**Intracellular metabolites of Escherichia coli BL21(DE3) expressing fatty acid photodecarboxylase during myristic acid bioconversion**

Escherichia coli BL21(DE3) cells engineered to express fatty acid photodecarboxylase (FAP) were incubated in phosphate buffer with lactose and myristic acid under blue light for 5 hours. FAP is a light-driven algal enzyme that removes the carboxyl group from free fatty acids to give hydrocarbons, so myristic acid is converted to a C13 alkane. Lactose serves both as a carbon source and as the inducer of the T7-driven expression system in this strain. Intracellular metabolites were extracted with cold methanol and measured by HILIC LC-MS in negative ion mode.

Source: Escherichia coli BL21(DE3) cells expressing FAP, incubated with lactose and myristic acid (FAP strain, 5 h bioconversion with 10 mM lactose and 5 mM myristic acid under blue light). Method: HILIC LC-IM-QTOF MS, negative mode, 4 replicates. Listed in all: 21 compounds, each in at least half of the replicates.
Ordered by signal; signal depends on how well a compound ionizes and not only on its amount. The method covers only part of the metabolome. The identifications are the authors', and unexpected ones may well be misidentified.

rank,metabolite
1,Leucine
2,Isoleucine
3,Phenylalanine
4,ADP-ribose 2'-phosphate
5,Glucose
6,Acetyl-CoA
7,Pantoic acid
8,Tyrosine
9,Uridine
10,Valine
11,UDP-N-acetylgalactosaminuronic acid
12,FAD
13,4'-Phosphopantothenic acid
14,UDP-N-acetylmuramoyl-alanyl-glutamate
15,5-Amino-6-ribitylaminouracil
16,ADP
17,Alanyl-alanine
18,Stearic acid
19,UMP
20,S-Acetylphosphopantetheine
21,NAD+

Branched-chain and aromatic amino acids lead the list. Several steps of coenzyme A synthesis and use appear together, including pantoic acid, 4'-phosphopantothenic acid, S-acetylphosphopantetheine and acetyl-CoA, alongside UDP-linked sugars including the peptidoglycan precursor UDP-N-acetylmuramoyl-alanyl-glutamate, and the riboflavin intermediate 5-amino-6-ribitylaminouracil. Signal intensities depend on how well each compound ionizes, so they are only a rough guide to relative amounts across different molecules.